Proteins in conditioned medium of rat bone marrow mesenchymal stem cells (1 to 319 of 957)

Mesenchymal stem cells grown from rat bone marrow were kept in culture, and the medium they had conditioned was collected and analysed by shotgun proteomics. Much of the therapeutic benefit of these cells, for example after myocardial infarction, is thought to come from the factors they release rather than from the cells themselves. Conditioned medium holds truly secreted proteins alongside cytoplasmic proteins released by cell turnover.

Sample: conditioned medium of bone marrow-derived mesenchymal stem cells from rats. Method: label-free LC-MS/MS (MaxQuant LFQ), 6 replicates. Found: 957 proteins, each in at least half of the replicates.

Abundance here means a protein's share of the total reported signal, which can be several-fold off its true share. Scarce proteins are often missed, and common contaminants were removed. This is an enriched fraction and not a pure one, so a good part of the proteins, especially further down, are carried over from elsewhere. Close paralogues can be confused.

Id	Protein	Amount (ppm)	Known location
Col1a1	Collagen alpha-1(I) chain	170000	secreted and extracellular space
Col1a2	Collagen alpha-2(I) chain	95000	secreted and extracellular space
XP_006245214.1	fibronectin isoform X3	66000	
Sparc	SPARC	58000	secreted and extracellular space
Vim	Vimentin	33000	cytoplasm and cytoskeleton
Bgn	Biglycan	30000	secreted and extracellular space
Col3a1	Collagen alpha-1(III) chain	20000	secreted and extracellular space
Actn1	Alpha-actinin-1	17000	cytoplasm and cytoskeleton
Col11a1	Collagen alpha-1(XI) chain	15000	secreted and extracellular space
Tagln	Transgelin	14000	cytoplasm
NP_445940.1	collagen alpha-2(V) chain precursor	12000	
XP_006229632.1	filamin-A isoform X1	12000	
XP_006232398.1	periostin isoform X2	12000	
XP_001060689.2	collagen alpha-1(XII) chain isoform X2	11000	
NP_808788.1	pigment epithelium-derived factor precursor	11000	
NP_001013080.1	thrombospondin-1 precursor	9600	
Actn4	Alpha-actinin-4	9400	nucleus and cytoplasm
Actb	Actin, cytoplasmic 1	9100	cytoplasm and cytoskeleton
Mmp2	72 kDa type IV collagenase	8700	secreted and extracellular space
Fstl1	Follistatin-related protein 1	8000	secreted
Tpm2	Tropomyosin beta chain	7500	cytoplasm and cytoskeleton
Serpine1	Plasminogen activator inhibitor 1	7300	secreted
Pcolce	Procollagen C-endopeptidase enhancer 1	6800	secreted
Msn	Moesin	6400	cell membrane and cytoplasm
Ppia	Peptidyl-prolyl cis-trans isomerase A	6300	cytoplasm and secreted
Aebp1	Adipocyte enhancer-binding protein 1	6100	secreted
Aldoa	Fructose-bisphosphate aldolase A	5800	cytoplasm and myofibril
XP_213954.4	nidogen-1 isoform X2	5800	
XP_003750426.1	myosin-9	5500	
Vcl	Vinculin	5400	cell membrane and cell junction
Col5a1	Collagen alpha-1(V) chain	5400	secreted and extracellular space
Ldha	L-lactate dehydrogenase A chain	5200	cytoplasm
XP_215375.5	collagen alpha-1(VI) chain	4800	
Pfn1	Profilin-1	4600	cytoplasm and cytoskeleton
XP_006230071.1	dickkopf-related protein 3 isoform X1	4300	
Ywhaz	14-3-3 protein zeta/delta	4300	cytoplasm and melanosome
NP_001013066.1	insulin-like growth factor-binding protein 7 precursor	4200	
XP_008772199.1	LOW QUALITY PROTEIN: uncharacterized protein LOC100910366	4000	
Hspa5	Endoplasmic reticulum chaperone BiP	4000	endoplasmic reticulum and melanosome
Lgals1	Galectin-1	4000	secreted and extracellular space
Calr	Calreticulin	3800	endoplasmic reticulum and cytoplasm
Q00715	Histone H2B type 1	3700	nucleus and chromosome
P4hb	Protein disulfide-isomerase	3700	endoplasmic reticulum and melanosome
Ywhae	14-3-3 protein epsilon	3600	nucleus and cytoplasm
Nme1	Nucleoside diphosphate kinase A	3500	cytoplasm and nucleus
Gdi2	Rab GDP dissociation inhibitor beta	3400	cytoplasm and membrane
Nucb1	Nucleobindin-1	3300	Golgi and cytoplasm
Ctsl	Procathepsin L	3300	lysosome and apical cell membrane
XP_008771667.1	plastin-3 isoform X1	3100	
Timp2	Metalloproteinase inhibitor 2	2900	secreted
XP_006235596.1	lysosomal protective protein isoform X1	2900	
Hsp90b1	Endoplasmin	2900	endoplasmic reticulum and sarcoplasmic reticulum lumen
Hsp90ab1	Heat shock protein HSP 90-beta	2800	cytoplasm and melanosome
Pdia3	Protein disulfide-isomerase A3	2700	endoplasmic reticulum and melanosome
NP_071980.2	calumenin isoform a precursor	2700	
Timp1	Metalloproteinase inhibitor 1	2700	secreted
Tpm4	Tropomyosin alpha-4 chain	2700	cytoplasm and cytoskeleton
XP_006227002.1	collagen alpha-3(VI) chain isoform X5	2600	
Nucb2	Nucleobindin-2	2500	Golgi and endoplasmic reticulum
H2aj	Histone H2A.J	2400	nucleus and chromosome
NP_001127908.1	complement C1q tumor necrosis factor-related protein 3 precursor	2300	
NP_001157775.1	plectin isoform 1d	2300	
NP_001094211.1	collagen alpha-2(VI) chain precursor	2200	
Actc1/Acta1	Actin, alpha cardiac muscle 1	2200	cytoplasm and cytoskeleton
Pebp1	Phosphatidylethanolamine-binding protein 1	2200	cytoplasm and membrane
Pdgfrl	Platelet-derived growth factor receptor-like protein	2000	secreted
NP_001100758.1	filamin-B	2000	
Arhgdia	Rho GDP-dissociation inhibitor 1	2000	cytoplasm
Gpi	Glucose-6-phosphate isomerase	2000	cytoplasm and secreted
Ppib	Peptidyl-prolyl cis-trans isomerase B	2000	endoplasmic reticulum and melanosome
Nme2	Nucleoside diphosphate kinase B	1900	cytoplasm and cell projection
Lum	Lumican	1900	secreted and extracellular space
Spp1	Osteopontin	1800	secreted
NP_757376.2	complement C2 precursor	1800	
NP_001002016.2	prelamin-A/C	1800	
NP_001162609.1	thrombospondin-2 precursor	1700	
NP_001014142.1	peptidyl-prolyl cis-trans isomerase FKBP10 precursor	1700	
NP_787065.2	procollagen-lysine,2-oxoglutarate 5-dioxygenase 2 isoform 1 precursor	1700	
Ccdc80	Coiled-coil domain-containing protein 80	1600	secreted and extracellular space
NP_001029242.1	tropomyosin alpha-1 chain isoform Tpm1.7cy	1600	
Rlc-a	Myosin regulatory light chain RLC-A	1600	
Tpi1	Triosephosphate isomerase	1600	cytoplasm
Pgam1	Phosphoglycerate mutase 1	1600	
NP_446418.1	laminin subunit gamma-1 precursor	1600	
NP_072119.2	cathepsin B preproprotein	1600	
Hspa8	Heat shock cognate 71 kDa protein	1600	cytoplasm and melanosome
Tpm3	Tropomyosin alpha-3 chain	1600	cytoplasm and cytoskeleton
Eef2	Elongation factor 2	1600	cytoplasm and nucleus
Txn	Thioredoxin	1600	nucleus and cytoplasm
XP_003749981.1	collagen alpha-1(XV) chain	1500	
Myl6	Myosin light polypeptide 6	1400	
Ftl1/Ripor2	Ferritin light chain 1	1400	cytoplasmic vesicle and autophagosome
XP_003753537.1	laminin subunit alpha-4	1300	
Hsp90aa1	Heat shock protein HSP 90-alpha	1300	nucleus and cytoplasm
NP_001099573.1	mimecan precursor	1300	
Cpe	Carboxypeptidase E	1300	cytoplasmic vesicle and secretory vesicle
H4c2	Histone H4	1300	nucleus and chromosome
Akr1b1	Aldo-keto reductase family 1 member B1	1300	cytoplasm
Sptan1	Spectrin alpha chain, non-erythrocytic 1	1300	cytoplasm and cytoskeleton
NP_775141.2	epididymal secretory protein E1 precursor	1200	
XP_006240059.1	laminin subunit beta-1 isoform X3	1200	
Cspg4	Chondroitin sulfate proteoglycan 4	1200	cell membrane and apical cell membrane
Pnp	Purine nucleoside phosphorylase	1200	cytoplasm
Ywhag	14-3-3 protein gamma	1200	cytoplasm and cytosol
Gpc1	Glypican-1	1200	cell membrane and endosome
Prdx1	Peroxiredoxin-1	1100	cytoplasm
XP_006251432.1	transcobalamin-2 isoform X1	1100	
Wdr1	WD repeat-containing protein 1	1100	cytoplasm and cytoskeleton
NP_001258190.1	peroxidasin homolog precursor	1100	
NP_001034114.2	talin-1	1100	
Dpp7	Dipeptidyl peptidase 2	1100	lysosome and cytoplasmic vesicle
XP_008765070.1	inactive tyrosine-protein kinase 7 isoform X1	1100	
Calm1/Calm3	Calmodulin-1	1100	cytoplasm and cytoskeleton
Cst3	Cystatin-C	1000	secreted
Ltbp2	Latent-transforming growth factor beta-binding protein 2	1000	secreted and extracellular space
B2m	Beta-2-microglobulin	1000	secreted
Rnase4	Ribonuclease 4	980	secreted
Cpq	Carboxypeptidase Q	970	endoplasmic reticulum and Golgi
Pkm	Pyruvate kinase PKM	960	cytoplasm and nucleus
XP_008761979.1	tenascin isoform X1	930	
S100a11	Protein S100-A11	920	cytoplasm and nucleus
Vcp	Transitional endoplasmic reticulum ATPase	900	cytoplasm and cytosol
Eno1	Alpha-enolase	890	cytoplasm and cell membrane
Clstn1	Calsyntenin-1	880	postsynaptic cell membrane and endoplasmic reticulum
Fndc1	Fibronectin type III domain-containing protein 1	870	secreted
Ywhaq	14-3-3 protein theta	870	cytoplasm
Psap	Prosaposin	870	lysosome and secreted
Cald1	Non-muscle caldesmon	860	cytoplasm and cytoskeleton
NP_001128027.1	complement C1r subcomponent precursor	850	
NP_001100665.1	olfactomedin-like protein 2B precursor	830	
NP_001102056.1	reticulocalbin-1 precursor	830	
Gdi1	Rab GDP dissociation inhibitor alpha	830	cytoplasm and Golgi
Pdia4	Protein disulfide-isomerase A4	820	endoplasmic reticulum and melanosome
Lrp1	Prolow-density lipoprotein receptor-related protein 1	810	cell membrane and membrane
NP_001128481.1	collagen alpha-1(IV) chain precursor	810	
XP_008768682.1	spectrin beta chain, non-erythrocytic 1 isoform X2	810	
Tpt1	Translationally-controlled tumor protein	810	cytoplasm
Akr1a1	Aldo-keto reductase family 1 member A1	810	cytoplasm and cytosol
XP_006248295.1	target of Nesh-SH3 isoform X8	790	
Tmsb4x	Thymosin beta-4	720	cytoplasm and cytoskeleton
Prdx2	Peroxiredoxin-2	720	cytoplasm
NP_001004215.1	peptidyl-prolyl cis-trans isomerase C precursor	720	
NP_001101959.2	ras GTPase-activating-like protein IQGAP1	700	
Lgals3bp	Galectin-3-binding protein	690	secreted and extracellular space
NP_599161.2	cathepsin D precursor	680	
Loxl2	Lysyl oxidase homolog 2	680	secreted and extracellular space
NP_446279.2	procollagen-lysine,2-oxoglutarate 5-dioxygenase 1 precursor	680	
Psma4	Proteasome subunit alpha type-4	680	cytoplasm and nucleus
Itgbl1	Integrin beta-like protein 1	680	secreted
Serpinh1	Serpin H1	680	endoplasmic reticulum
Anxa1	Annexin A1	670	nucleus and cytoplasm
Pdia6	Protein disulfide-isomerase A6	670	endoplasmic reticulum and cell membrane
C1qtnf5	Complement C1q tumor necrosis factor-related protein 5	650	secreted
NP_058978.1	proteasome subunit alpha type-5	650	
Eef1g	Elongation factor 1-gamma	640	
NP_001008218.1	proteasome subunit alpha type-7	640	
Anxa2	Annexin A2	630	secreted and extracellular space
NP_001258259.1	thioredoxin domain-containing protein 5 precursor	630	
Psma6	Proteasome subunit alpha type-6	630	cytoplasm and nucleus
Mfge8	Lactadherin	620	membrane and secreted
XP_008764661.1	NADP-dependent malic enzyme isoform X1	620	
Clec11a	C-type lectin domain family 11 member A	620	cytoplasm and secreted
XP_006225372.1	sushi, von Willebrand factor type A, EGF and pentraxin domain-containing protein 1 isoform X1	610	
Mdh1	Malate dehydrogenase, cytoplasmic	610	cytoplasm and cytosol
Psmb2	Proteasome subunit beta type-2	610	cytoplasm and nucleus
Rplp0	Large ribosomal subunit protein uL10	610	nucleus and cytoplasm
Rnh1	Ribonuclease inhibitor	610	cytoplasm and nucleus
XP_236674.5	sushi domain-containing protein 5 isoform X1	590	
Asns	Asparagine synthetase [glutamine-hydrolyzing]	580	
Npm1	Nucleophosmin	570	nucleus and nucleolus
XP_006257642.1	glypican-4 isoform X1	570	
Fabp5	Fatty acid-binding protein 5	560	cytoplasm and nucleus
Mdh2	Malate dehydrogenase, mitochondrial	550	mitochondrion
Htra1	Serine protease HTRA1	550	cell membrane and secreted
Ccn2	CCN family member 2	550	secreted and extracellular space
NP_001029335.1	bleomycin hydrolase	540	
Rplp2	Large ribosomal subunit protein P2	540	
Oaf	Out at first protein homolog	540	
App	Amyloid-beta precursor protein	530	cell membrane and membrane
NP_113802.2	thioredoxin reductase 1, cytoplasmic	530	
Psma1	Proteasome subunit alpha type-1	530	cytoplasm and nucleus
Flnc	Filamin-C	520	cytoplasm and membrane
Psmb5	Proteasome subunit beta type-5	520	cytoplasm and nucleus
Scpep1	Retinoid-inducible serine carboxypeptidase	520	secreted
Acan	Aggrecan core protein	510	secreted and extracellular space
XP_006252540.1	importin-5 isoform X2	510	
Psmb1	Proteasome subunit beta type-1	500	cytoplasm and nucleus
Lxn	Latexin	500	cytoplasm
XP_006243056.1	neural cell adhesion molecule 1 isoform X6	500	
Psma2	Proteasome subunit alpha type-2	490	cytoplasm and nucleus
Qsox1	Sulfhydryl oxidase 1	490	Golgi and secreted
Ywhah	14-3-3 protein eta	480	cytoplasm
Sod3	Extracellular superoxide dismutase [Cu-Zn]	480	secreted and extracellular space
Dcn	Decorin	480	secreted and extracellular space
Ywhab	14-3-3 protein beta/alpha	470	cytoplasm and melanosome
NP_036881.2	nucleolin	470	
Tuba1a/Tuba3a	Tubulin alpha-1A chain	470	cytoplasm and cytoskeleton
XP_006245248.1	aspartyl aminopeptidase isoform X2	470	
Gstp1	Glutathione S-transferase P	470	cytoplasm and mitochondrion
XP_008769818.1	serpin B6 isoform X1	470	
S100a4	Protein S100-A4	450	secreted and nucleus
Ecm1	Extracellular matrix protein 1	440	secreted and extracellular space
NP_001101662.1	beta-galactosidase precursor	440	
Pdlim1	PDZ and LIM domain protein 1	430	cytoplasm and cytoskeleton
Basp1	Brain acid soluble protein 1	420	cell membrane and cell projection
Sh3bgrl3	SH3 domain-binding glutamic acid-rich-like protein 3	420	cytoplasm and cytosol
Prdx4	Peroxiredoxin-4	420	cytoplasm and endoplasmic reticulum
Ccn3	CCN family member 3	410	secreted and cytoplasm
NP_476441.2	growth arrest-specific protein 6 precursor	400	
Tagln2	Transgelin-2	390	
XP_006221574.1	pappalysin-2	390	
Psmb6	Proteasome subunit beta type-6	390	cytoplasm and nucleus
NP_001098103.1	semaphorin-3D	390	
XP_006231039.1	neutral alpha-glucosidase AB isoform X2	390	
NP_001099551.1	tolloid-like protein 1 precursor	380	
Cltc	Clathrin heavy chain 1	380	cytoplasmic vesicle membrane and membrane
Psma3	Proteasome subunit alpha type-3	370	cytoplasm and nucleus
Eif5a	Eukaryotic translation initiation factor 5A-1	370	cytoplasm and nucleus
Rpl10a	Large ribosomal subunit protein uL1	360	cytoplasm
Minpp1	Multiple inositol polyphosphate phosphatase 1	360	endoplasmic reticulum and secreted
Fkbp1a	Peptidyl-prolyl cis-trans isomerase FKBP1A	360	cytoplasm and cytosol
Hnrnpa2b1	Heterogeneous nuclear ribonucleoproteins A2/B1	350	nucleus and cytoplasm
Bcat1	Branched-chain-amino-acid aminotransferase, cytosolic	350	cytoplasm
NP_001099680.1	ribonuclease T2 precursor	350	
XP_008760425.1	fibrillin-1 isoform X1	340	
Nid2	Nidogen-2	330	secreted and extracellular space
XP_008774018.1	fibulin-2 isoform X1	330	
Set	Protein SET	330	cytoplasm and cytosol
Hspa4	Heat shock 70 kDa protein 4	330	cytoplasm
Pgk1	Phosphoglycerate kinase 1	320	cytoplasm and cytosol
Psmb3	Proteasome subunit beta type-3	320	cytoplasm and nucleus
Rplp1	Large ribosomal subunit protein P1	320	
Pdlim5	PDZ and LIM domain protein 5	310	postsynaptic density and presynapse
Rcn3	Reticulocalbin-3	310	endoplasmic reticulum
XP_006252938.1	coatomer subunit epsilon isoform X1	310	
S100a6	Protein S100-A6	310	nucleus and cytoplasm
Eef1a1/Eef1a2	Elongation factor 1-alpha 1	310	cytoplasm and nucleus
NP_001166810.1	SH3 domain-binding glutamic acid-rich-like protein	310	
Capg	Macrophage-capping protein	310	nucleus and cytoplasm
XP_006242696.1	glucosidase 2 subunit beta isoform X2	310	
XP_008767149.1	ubiquitin-conjugating enzyme E2 L3	310	
XP_006230806.1	EGF-containing fibulin-like extracellular matrix protein 2 isoform X1	310	
Ddt	D-dopachrome decarboxylase	310	cytoplasm
Mxra8	Matrix remodeling-associated protein 8	300	cell membrane and cell junction
Got2	Aspartate aminotransferase, mitochondrial	300	mitochondrion and cell membrane
Glod4	Glyoxalase domain-containing protein 4	300	mitochondrion
Tkt	Transketolase	300	
Gask1b	Golgi-associated kinase 1B	290	Golgi
Vat1	Synaptic vesicle membrane protein VAT-1 homolog	290	cytoplasm and mitochondrion
Tgfb2	Transforming growth factor beta-2 proprotein	290	secreted and extracellular space
NP_001258221.1	hemicentin-1 precursor	290	
Actr3	Actin-related protein 3	290	cytoplasm and cytoskeleton
Asah1	Acid ceramidase	290	lysosome and secreted
NP_001101336.1	lysyl oxidase homolog 3 precursor	280	
Eef1b2	Elongation factor 1-beta	280	
Sdf4	45 kDa calcium-binding protein	280	Golgi
Hnrnpa1	Heterogeneous nuclear ribonucleoprotein A1	280	nucleus and cytoplasm
Map4	Microtubule-associated protein 4	280	cytoplasm and cytoskeleton
Ltbp1	Latent-transforming growth factor beta-binding protein 1	270	secreted and extracellular space
Glrx3	Glutaredoxin-3	270	cytoplasm and cytosol
Myl9	Myosin regulatory light polypeptide 9	270	cytoplasm and cytoskeleton
XP_230637.6	ribosome-binding protein 1 isoform X4	270	
Kpnb1	Importin subunit beta-1	270	cytoplasm and nucleus
Plbd2	Putative phospholipase B-like 2	270	lysosome
Cycs	Cytochrome c, somatic	270	mitochondrion
Fscn1	Fascin	260	cytoplasm and cytosol
NP_112348.2	vitamin K-dependent protein S precursor	260	
NP_446149.1	dystroglycan precursor	260	
NP_113964.2	guanine deaminase	260	
Lgmn	Legumain	260	lysosome
Nrp2	Neuropilin-2	250	membrane
Gsn	Gelsolin	250	secreted and cytoplasm
NP_001102210.1	cytoskeleton-associated protein 4	250	
NP_001101892.1	plexin domain-containing protein 2 precursor	250	
XP_003754166.1	6-phosphogluconate dehydrogenase, decarboxylating	250	
NP_001128443.1	epididymis-specific alpha-mannosidase precursor	250	
Ap2b1	AP-2 complex subunit beta	250	cell membrane and membrane
Tubb5	Tubulin beta-5 chain	240	cytoplasm and cytoskeleton
Tpm1	Tropomyosin alpha-1 chain	240	cytoplasm and cytoskeleton
Tpp1	Tripeptidyl-peptidase 1	240	lysosome and melanosome
Mrc2	C-type mannose receptor 2	240	cell membrane
NP_113817.1	proteasome subunit beta type-4	240	
Inhba	Inhibin beta A chain	240	secreted
Ca3	Carbonic anhydrase 3	240	cytoplasm
XP_008762885.1	protein transport protein Sec23A isoform X1	230	
NP_001102797.1	coronin-1C	230	
Csrp1	Cysteine and glycine-rich protein 1	230	nucleus
Smpdl3a	Cyclic GMP-AMP phosphodiesterase SMPDL3A	230	secreted
Il1rl1	Interleukin-1 receptor-like 1	230	cell membrane and secreted
Nit1	Deaminated glutathione amidase	230	mitochondrion and cytoplasm
Rpl12	Large ribosomal subunit protein uL11	230	cytoplasm
Septin11	Septin-11	230	cytoplasm and cytoskeleton
Plod3	Multifunctional procollagen lysine hydroxylase and glycosyltransferase LH3	220	rough endoplasmic reticulum and endoplasmic reticulum
XP_006255121.1	cadherin-11 isoform X1	220	
Uggt1	UDP-glucose:glycoprotein glucosyltransferase 1	220	endoplasmic reticulum
NP_001008318.1	endoplasmic reticulum resident protein 44 precursor	220	
NP_001093117.1	costars family protein ABRACL	220	
Masp1	Mannan-binding lectin serine protease 1	220	secreted
Hexb	Beta-hexosaminidase subunit beta	220	lysosome and cytoplasmic vesicle
Naga	Alpha-N-acetylgalactosaminidase	220	lysosome
Hexa	Beta-hexosaminidase subunit alpha	220	lysosome
Ckb	Creatine kinase B-type	220	cytoplasm and cytosol
Clic4	Chloride intracellular channel protein 4	210	cytoplasm and cytoskeleton
NP_077376.2	A disintegrin and metalloproteinase with thrombospondin motifs 1 precursor	210	
XP_006248299.1	protein TFG isoform X2	210	
Prdx6	Peroxiredoxin-6	210	cytoplasm and lysosome
NP_569093.2	complement factor H precursor	210	
Cotl1	Coactosin-like protein	210	cytoplasm and cytoskeleton
Fabp3	Fatty acid-binding protein, heart	210	cytoplasm
NP_001007733.1	serpin B9	210	
P4ha1	Prolyl 4-hydroxylase subunit alpha-1	210	endoplasmic reticulum
Prdx5	Peroxiredoxin-5, mitochondrial	200	mitochondrion and cytoplasm
Fmod	Fibromodulin	200	secreted and extracellular space
Prnp	Major prion protein	200	cell membrane and Golgi
NP_001128012.1	coatomer subunit alpha	200	
XP_006241458.1	N-acetylglucosamine-6-sulfatase isoform X1	200	
Ppt1	Palmitoyl-protein thioesterase 1	200	lysosome and secreted
Park7	Parkinson disease protein 7 homolog	190	cell membrane and cytoplasm
Impa1	Inositol monophosphatase 1	190	cytoplasm

Fibrillar collagens I and III, fibronectin, SPARC and biglycan lead the list, as expected for matrix-producing stromal cells. Secreted regulators such as PEDF, thrombospondin-1, MMP2, PAI-1 and DKK3 also rank high. Cytoskeletal and glycolytic proteins such as vimentin, actin, aldolase and LDHA probably come from cells that lysed or shed vesicles rather than from classical secretion.